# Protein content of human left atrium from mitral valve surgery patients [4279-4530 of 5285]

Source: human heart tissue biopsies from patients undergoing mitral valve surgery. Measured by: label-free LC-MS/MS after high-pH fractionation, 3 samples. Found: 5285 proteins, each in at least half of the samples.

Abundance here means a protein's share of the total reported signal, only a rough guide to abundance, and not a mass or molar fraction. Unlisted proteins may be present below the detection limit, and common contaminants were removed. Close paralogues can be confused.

OXLD1 (Oxidoreductase-like domain-containing protein 1): 2.5 ppm; ARHGEF37 (Rho guanine nucleotide exchange factor 37): 2.5 ppm; SRRM1 (Serine/arginine repetitive matrix protein 1): 2.5 ppm; LUC7L3 (Luc7-like protein 3): 2.5 ppm; NUP58 (Nucleoporin p58/p45): 2.5 ppm; PUS1 (Pseudouridylate synthase 1 homolog): 2.5 ppm; VPS33B (Vacuolar protein sorting-associated protein 33B): 2.5 ppm; TM7SF2 (Delta(14)-sterol reductase TM7SF2): 2.5 ppm; RRAGC (Ras-related GTP-binding protein C): 2.5 ppm; WASHC5 (WASH complex subunit 5): 2.5 ppm; HABP4 (Intracellular hyaluronan-binding protein 4): 2.5 ppm; CAPN7 (Calpain-7): 2.5 ppm; TFB2M (Dimethyladenosine transferase 2, mitochondrial): 2.5 ppm; WDR5 (WD repeat-containing protein 5): 2.5 ppm; TOP1 (DNA topoisomerase 1): 2.5 ppm; ATP8A1 (Phospholipid-transporting ATPase IA): 2.5 ppm; ARL8B (ADP-ribosylation factor-like protein 8B): 2.5 ppm; GTF2F2 (General transcription factor IIF subunit 2): 2.5 ppm; UBR2 (E3 ubiquitin-protein ligase UBR2): 2.5 ppm; AGFG2 (Arf-GAP domain and FG repeat-containing protein 2): 2.5 ppm; MCM3 (DNA replication licensing factor MCM3): 2.5 ppm; MTNAP1 (Mitochondrial nucleoid-associated protein 1): 2.5 ppm; GNG10 (Guanine nucleotide-binding protein G(I)/G(S)/G(O) subunit gamma-10): 2.5 ppm; CRLF3 (Cytokine receptor-like factor 3): 2.5 ppm; NCOR1 (Nuclear receptor corepressor 1): 2.5 ppm, found in 2 of 3; EMC3 (ER membrane protein complex subunit 3): 2.5 ppm; PGM2L1 (Glucose 1,6-bisphosphate synthase): 2.5 ppm.
CREB1/ATF1 (Cyclic AMP-responsive element-binding protein 1): 2.5 ppm; SF3B6 (Splicing factor 3B subunit 6): 2.5 ppm; CDC42BPA (Serine/threonine-protein kinase MRCK alpha): 2.4 ppm; PTPRA (protein tyrosine phosphatase, receptor type, A): 2.4 ppm; MPZ (Myelin protein P0): 2.4 ppm, found in 2 of 3; TOR1A (Torsin-1A): 2.4 ppm; MAST4 (Microtubule-associated serine/threonine-protein kinase 4): 2.4 ppm; GPRC5B (G-protein coupled receptor family C group 5 member B): 2.4 ppm; POLDIP3 (polymerase (DNA-directed), delta interacting protein 3): 2.4 ppm; HOOK2 (Protein Hook homolog 2): 2.4 ppm; RUFY3 (Protein RUFY3): 2.4 ppm; PM20D2 (Xaa-Arg dipeptidase): 2.4 ppm; SMAP2 (Stromal membrane-associated protein 2): 2.4 ppm; EIF2B4 (Translation initiation factor eIF2B subunit delta): 2.4 ppm; FBXO2 (F-box only protein 2): 2.4 ppm; NUP88 (Nuclear pore complex protein Nup88): 2.4 ppm; ANO10 (Anoctamin-10): 2.4 ppm; NUDT1 (Oxidized purine nucleoside triphosphate hydrolase): 2.4 ppm, found in 2 of 3; TRMU (tRNA 5-methylaminomethyl-2-thiouridylate methyltransferase): 2.4 ppm; RIPOR1 (Rho family-interacting cell polarization regulator 1): 2.4 ppm; NCKIPSD (NCK-interacting protein with SH3 domain): 2.4 ppm; PLA2G15 (Lysosomal phospholipase A and acyltransferase): 2.4 ppm; TM9SF2 (Transmembrane 9 superfamily member 2): 2.4 ppm; ELMO2 (Engulfment and cell motility protein 2): 2.4 ppm; RRM2B (Ribonucleoside-diphosphate reductase subunit M2 B): 2.4 ppm; TRPT1 (tRNA 2'-phosphotransferase 1): 2.4 ppm; HERC1 (Probable E3 ubiquitin-protein ligase HERC1): 2.4 ppm, found in 2 of 3.
STX16 (Syntaxin-16): 2.4 ppm; MTREX (Exosome RNA helicase MTR4): 2.4 ppm; FCGR3A (Fc fragment of IgG, low affinity IIIa, receptor (CD16a)): 2.4 ppm; CC2D1B (Coiled-coil and C2 domain-containing protein 1B): 2.4 ppm; ITFG1 (T-cell immunomodulatory protein): 2.4 ppm; ADCK5 (Uncharacterized aarF domain-containing protein kinase 5): 2.4 ppm; NUDT15 (Nucleotide triphosphate diphosphatase NUDT15): 2.4 ppm; MRPL52 (Large ribosomal subunit protein mL52): 2.4 ppm; PLEKHA6 (Pleckstrin homology domain-containing family A member 6): 2.4 ppm; NOVA2/NOVA1 (RNA-binding protein Nova-2): 2.4 ppm; METTL3 (N(6)-adenosine-methyltransferase catalytic subunit METTL3): 2.4 ppm; HGH1 (Protein HGH1 homolog): 2.4 ppm; SART1 (U4/U6.U5 tri-snRNP-associated protein 1): 2.3 ppm; GATAD2B (Transcriptional repressor p66-beta): 2.3 ppm; SLAIN2 (SLAIN motif-containing protein 2): 2.3 ppm; RAB3D (Ras-related protein Rab-3D): 2.3 ppm; LACC1 (Purine nucleoside phosphorylase LACC1): 2.3 ppm; ERAL1 (GTPase Era, mitochondrial): 2.3 ppm; TMUB1 (Transmembrane and ubiquitin-like domain-containing protein 1): 2.3 ppm; SBSPON (Somatomedin-B and thrombospondin type-1 domain-containing protein): 2.3 ppm; MYO1E (Unconventional myosin-Ie): 2.3 ppm; TSSC4 (U5 small nuclear ribonucleoprotein TSSC4): 2.3 ppm; COLEC12 (Collectin-12): 2.3 ppm; AAMP (Angio-associated migratory cell protein): 2.3 ppm; KIAA1191 (Putative monooxygenase p33MONOX): 2.3 ppm; SGPL1 (Sphingosine-1-phosphate lyase 1): 2.3 ppm; RAB33B (Ras-related protein Rab-33B): 2.3 ppm.
SLIT3 (Slit homolog 3 protein): 2.3 ppm; UBLCP1 (Ubiquitin-like domain-containing CTD phosphatase 1): 2.3 ppm; MTFP1 (Mitochondrial fission process protein 1): 2.3 ppm; SNX8 (Sorting nexin-8): 2.3 ppm; WASHC3 (WASH complex subunit 3): 2.3 ppm; PLXND1 (Plexin-D1): 2.3 ppm; GOLGA1 (Golgin subfamily A member 1): 2.3 ppm; BORCS7 (BLOC-1-related complex subunit 7): 2.3 ppm; SAFB2 (Scaffold attachment factor B2): 2.3 ppm; CSNK1D (Casein kinase I isoform delta): 2.3 ppm; THEM4 (Acyl-coenzyme A thioesterase THEM4): 2.3 ppm, found in 2 of 3; MPZL1 (Myelin protein zero-like protein 1): 2.3 ppm, found in 2 of 3; RNLS (Renalase): 2.3 ppm; MYO6 (Unconventional myosin-VI): 2.3 ppm, found in 2 of 3; CYB5R2 (NADH-cytochrome b5 reductase 2): 2.3 ppm; COMMD6 (COMM domain-containing protein 6): 2.3 ppm; USP25 (Ubiquitin carboxyl-terminal hydrolase 25): 2.3 ppm; PDS5A (Sister chromatid cohesion protein PDS5 homolog A): 2.3 ppm; CRELD2 (Protein disulfide isomerase CRELD2): 2.3 ppm; BTD (Biotinidase): 2.3 ppm; AKAP7 (A-kinase anchor protein 7 isoform gamma): 2.3 ppm; UVRAG (UV radiation resistance-associated gene protein): 2.3 ppm; ARFGAP1 (ADP-ribosylation factor GTPase-activating protein 1): 2.2 ppm; BORCS6 (BLOC-1-related complex subunit 6): 2.2 ppm; KIF2A (Kinesin-like protein KIF2A): 2.2 ppm; C1RL (Complement C1r subcomponent-like protein): 2.2 ppm; FRMD5 (FERM domain-containing protein 5): 2.2 ppm, found in 2 of 3.
ARL15 (ADP-ribosylation factor-like protein 15): 2.2 ppm; ARHGEF10 (Rho guanine nucleotide exchange factor 10): 2.2 ppm; GET4 (Golgi to ER traffic protein 4 homolog): 2.2 ppm; TSC22D2 (TSC22 domain family protein 2): 2.2 ppm; GASK1B (Golgi-associated kinase 1B): 2.2 ppm; GSDMD (Gasdermin-D): 2.2 ppm; VPS39 (Vam6/Vps39-like protein): 2.2 ppm; PAPSS1 (Bifunctional 3'-phosphoadenosine 5'-phosphosulfate synthase 1): 2.2 ppm; SUGCT (Succinyl-CoA:glutarate CoA-transferase): 2.2 ppm; PLD1 (Phospholipase D1): 2.2 ppm; LAMA1 (Laminin subunit alpha-1): 2.2 ppm; RRP12 (RRP12-like protein): 2.2 ppm; EI24 (Etoposide-induced protein 2.4 homolog): 2.2 ppm, found in 2 of 3; ZC3H7B (Zinc finger CCCH domain-containing protein 7B): 2.2 ppm; PPIG (Peptidyl-prolyl cis-trans isomerase G): 2.2 ppm; PAK1 (Serine/threonine-protein kinase PAK 1): 2.2 ppm; PLEKHF2 (Pleckstrin homology domain-containing family F member 2): 2.2 ppm; PCDH7 (protocadherin 7): 2.2 ppm; PEX5 (peroxisomal biogenesis factor 5): 2.2 ppm; WDR12 (Ribosome biogenesis protein WDR12): 2.2 ppm; PTDSS1 (Phosphatidylserine synthase 1): 2.2 ppm; LRRC14 (Leucine-rich repeat-containing protein 14): 2.2 ppm; PPIC (Peptidyl-prolyl cis-trans isomerase C): 2.2 ppm; PRPS2 (Ribose-phosphate pyrophosphokinase 2): 2.2 ppm; FLYWCH2 (FLYWCH family member 2): 2.2 ppm; RMDN2 (regulator of microtubule dynamics 2): 2.2 ppm; GAS6 (Growth arrest-specific protein 6): 2.2 ppm.
BACC1 (BPTF-associated chromatin complex component 1): 2.2 ppm; MICU2 (Calcium uptake protein 2, mitochondrial): 2.2 ppm; TRMT2B (tRNA (uracil-5-)-methyltransferase homolog B): 2.2 ppm; DNAJC30 (DnaJ homolog subfamily C member 30, mitochondrial): 2.2 ppm, found in 2 of 3; RAD21 (Double-strand-break repair protein rad21 homolog): 2.2 ppm; SYN1 (Synapsin-1): 2.1 ppm; RNF20 (E3 ubiquitin-protein ligase BRE1A): 2.1 ppm; ZNF638 (Zinc finger protein 638): 2.1 ppm; DBH (Dopamine beta-hydroxylase): 2.1 ppm; NUDT16L1 (Tudor-interacting repair regulator protein): 2.1 ppm; TMEM30A (Cell cycle control protein 50A): 2.1 ppm; EFR3A (Protein EFR3 homolog A): 2.1 ppm; TRIP12 (E3 ubiquitin-protein ligase TRIP12): 2.1 ppm; PRKCB (protein kinase C, beta): 2.1 ppm; TEFM (Transcription elongation factor, mitochondrial): 2.1 ppm, found in 2 of 3; EXD2 (Exonuclease 3'-5' domain-containing protein 2): 2.1 ppm; PIK3R4 (Phosphoinositide 3-kinase regulatory subunit 4): 2.1 ppm, found in 2 of 3; EIF4G3 (eukaryotic translation initiation factor 4 gamma, 3): 2.1 ppm; CD58 (Lymphocyte function-associated antigen 3): 2.1 ppm; EBP (3-beta-hydroxysteroid-Delta(8),Delta(7)-isomerase): 2.1 ppm, found in 2 of 3; CDH19 (Cadherin-19): 2.1 ppm; DPH6 (Diphthine--ammonia ligase): 2.1 ppm; SPP2 (Secreted phosphoprotein 24): 2.1 ppm; OTUD7B (OTU domain-containing protein 7B): 2.1 ppm; F11R (Junctional adhesion molecule A): 2.1 ppm; FRYL (Protein furry homolog-like): 2.1 ppm; ALG5 (Dolichyl-phosphate beta-glucosyltransferase): 2.1 ppm.
PIK3CA (Phosphatidylinositol 4,5-bisphosphate 3-kinase catalytic subunit alpha isoform): 2.1 ppm, found in 2 of 3; LYRM2 (LYR motif-containing protein 2): 2.1 ppm; ITM2B (integral membrane protein 2B): 2.1 ppm; RCC1 (Regulator of chromosome condensation): 2.1 ppm; P3H1 (Prolyl 3-hydroxylase 1): 2.1 ppm, found in 2 of 3; MICAL1 ([F-actin]-monooxygenase MICAL1): 2.1 ppm; CPN1 (Carboxypeptidase N catalytic chain): 2.1 ppm; NT5C3B (7-methylguanosine phosphate-specific 5'-nucleotidase): 2.1 ppm; IL16 (interleukin 16): 2.1 ppm, found in 2 of 3; BSDC1 (BSD domain-containing protein 1): 2.1 ppm; GBF1 (Golgi-specific brefeldin A-resistance guanine nucleotide exchange factor 1): 2.1 ppm; STX8 (Syntaxin-8): 2.1 ppm; RPS29 (Small ribosomal subunit protein uS14): 2.1 ppm, found in 2 of 3; MAN2B2 (Epididymis-specific alpha-mannosidase): 2.1 ppm; ARMCX3 (Armadillo repeat-containing X-linked protein 3): 2.1 ppm; ZBTB20 (Zinc finger and BTB domain-containing protein 20): 2 ppm; WASHC2C (WASH complex subunit 2C): 2 ppm; MYD88 (Myeloid differentiation primary response protein MyD88): 2 ppm; LYN (Tyrosine-protein kinase Lyn): 2 ppm; GPC4 (Glypican-4): 2 ppm; MCM7 (DNA replication licensing factor MCM7): 2 ppm; MRPL33 (Large ribosomal subunit protein bL33m): 2 ppm; ABHD12 (Lysophosphatidylserine lipase ABHD12): 2 ppm; CYLD (Ubiquitin carboxyl-terminal hydrolase CYLD): 2 ppm; ZFYVE21 (Zinc finger FYVE domain-containing protein 21): 2 ppm; TRA2A (Transformer-2 protein homolog alpha): 2 ppm; COL5A1 (Collagen alpha-1(V) chain): 2 ppm.
OSGEPL1 (tRNA N6-adenosine threonylcarbamoyltransferase, mitochondrial): 2 ppm; PROC (Vitamin K-dependent protein C): 2 ppm; AMDHD2 (N-acetylglucosamine-6-phosphate deacetylase): 2 ppm; INTS3 (Integrator complex subunit 3): 2 ppm; THOC6 (THO complex subunit 6): 2 ppm; BRD4 (Bromodomain-containing protein 4): 2 ppm; CYFIP2 (cytoplasmic FMR1 interacting protein 2): 2 ppm; MME (Neprilysin): 2 ppm; ALAS1 (5-aminolevulinate synthase, non-specific, mitochondrial): 2 ppm; GSTM4 (Glutathione S-transferase Mu 4): 2 ppm, found in 2 of 3; FIBP (Acidic fibroblast growth factor intracellular-binding protein): 2 ppm; IRAK4 (interleukin-1 receptor-associated kinase 4): 2 ppm; NTN4 (Netrin-4): 2 ppm; ALKBH5 (RNA demethylase ALKBH5): 2 ppm; NAGA (Alpha-N-acetylgalactosaminidase): 2 ppm; TXLNG (Gamma-taxilin): 2 ppm; NAA38 (N-alpha-acetyltransferase 38, NatC auxiliary subunit): 2 ppm; APC2 (Adenomatous polyposis coli protein 2): 2 ppm, found in 2 of 3; HACD2 (Very-long-chain (3R)-3-hydroxyacyl-CoA dehydratase 2): 2 ppm, found in 2 of 3; SEPTIN4 (Septin-4): 2 ppm; LEMD3 (Inner nuclear membrane protein Man1): 2 ppm; USP48 (Ubiquitin carboxyl-terminal hydrolase 48): 2 ppm; BCAT1 (Branched-chain-amino-acid aminotransferase, cytosolic): 2 ppm; RPRD1A (Regulation of nuclear pre-mRNA domain-containing protein 1A): 2 ppm; AFAP1L2 (Actin filament-associated protein 1-like 2): 2 ppm; GPLD1 (Phosphatidylinositol-glycan-specific phospholipase D): 2 ppm; CRTAP (Cartilage-associated protein): 2 ppm.
SEC61G (Protein transport protein Sec61 subunit gamma): 2 ppm; IGSF1 (Immunoglobulin superfamily member 1): 2 ppm; KCTD10/TNFAIP1 (BTB/POZ domain-containing adapter for CUL3-mediated RhoA degradation protein 3): 2 ppm; HIKESHI (Protein Hikeshi): 2 ppm, found in 2 of 3; MYL6B (Myosin light chain 6B): 2 ppm; COG6 (Conserved oligomeric Golgi complex subunit 6): 2 ppm; SNAPIN (SNARE-associated protein Snapin): 1.9 ppm; CACNB2 (Voltage-dependent L-type calcium channel subunit beta-2): 1.9 ppm; NR3C1 (Glucocorticoid receptor): 1.9 ppm; ADGRF5 (Adhesion G protein-coupled receptor F5): 1.9 ppm, found in 2 of 3; TRMT1 (tRNA (guanine(26)-N(2))-dimethyltransferase): 1.9 ppm; NMT2 (Glycylpeptide N-tetradecanoyltransferase 2): 1.9 ppm; CLCN3 (H(+)/Cl(-) exchange transporter 3): 1.9 ppm, found in 2 of 3; C3orf33 (Protein C3orf33): 1.9 ppm; BLOC1S2 (Biogenesis of lysosome-related organelles complex 1 subunit 2): 1.9 ppm; ANKRD13A (Ankyrin repeat domain-containing protein 13A): 1.9 ppm; CTNNAL1 (Alpha-catulin): 1.9 ppm; BOLA1 (BolA-like protein 1): 1.9 ppm, found in 2 of 3; IFIT2 (Interferon-induced protein with tetratricopeptide repeats 2): 1.9 ppm; GDPGP1 (GDP-D-glucose phosphorylase 1): 1.9 ppm; TSC2 (Tuberin): 1.9 ppm; OAS3 (2'-5'-oligoadenylate synthase 3): 1.9 ppm; BIRC6 (Dual E2 ubiquitin-conjugating enzyme/E3 ubiquitin-protein ligase BIRC6): 1.9 ppm; CCNY (Cyclin-Y): 1.9 ppm; PALS2 (Protein PALS2): 1.9 ppm; RPS10 (Small ribosomal subunit protein eS10): 1.9 ppm; UBTF (Nucleolar transcription factor 1): 1.9 ppm.
CCZ1/CCZ1B (Vacuolar fusion protein CCZ1 homolog): 1.9 ppm; GTPBP3 (5-taurinomethyluridine-[tRNA] synthase subunit GTPB3, mitochondrial): 1.9 ppm; PCTP (Phosphatidylcholine transfer protein): 1.9 ppm; PLA2G4C (Cytosolic phospholipase A2 gamma): 1.9 ppm; MARK3 (MAP/microtubule affinity-regulating kinase 3): 1.9 ppm; FHL5 (Four and a half LIM domains protein 5): 1.9 ppm; MGST2 (Microsomal glutathione S-transferase 2): 1.9 ppm; MKNK1 (MAP kinase interacting serine/threonine kinase 1): 1.9 ppm; LUZP1 (Leucine zipper protein 1): 1.9 ppm, found in 2 of 3.